== PI 39:6 ==

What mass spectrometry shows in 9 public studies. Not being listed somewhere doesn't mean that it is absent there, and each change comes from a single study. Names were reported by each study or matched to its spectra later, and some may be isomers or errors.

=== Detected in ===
- blood plasma (Mus musculus) [3 studies]
- kidney (Mus musculus) [2 studies]
- heart (Mus musculus) [2 studies]
- blood plasma (Homo sapiens) [1 study]
- HT-1080 cells (Homo sapiens) [1 study]
- feces (Mus musculus) [1 study]
- liver (Mus musculus) [1 study]
- skeletal muscle (Mus musculus) [1 study]
- small intestine (Mus musculus) [1 study]
- testis (Mus musculus) [1 study]
- heart ventricle (Mus musculus) [1 study]

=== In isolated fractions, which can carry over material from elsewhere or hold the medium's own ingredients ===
- kidney cortex, mitochondria (Rattus norvegicus) [1 study]

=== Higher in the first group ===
- liver of 8-10 week old male C57BL/6J mice | Fads2 knockout vs wild type | 1.8x (n=3)

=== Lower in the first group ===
- atria of approximately 20-week-old female FVB/N mice | dnPI3K transgene (homozygous) vs non-transgenic, females | 1.9x (n=10)
- atria of approximately 20-week-old female FVB/N mice | dnPI3K transgene (heterozygous) vs non-transgenic, females | 1.7x (n=10)
- atria of approximately 20-week-old male FVB/N mice | dnPI3K transgene (homozygous) vs non-transgenic, males | 1.9x (n=7)
- atria of approximately 20-week-old male FVB/N mice | dnPI3K transgene (heterozygous) vs non-transgenic, males | 1.7x (n=10)
- blood plasma of adult male FVB/NJ mice | streptozotocin-induced diabetes (16 weeks) vs non-diabetic vehicle | 1.6x (n=6)
- testis of 8-10 week old male C57BL/6J mice | Fads2 knockout vs wild type | 4.3x (n=3)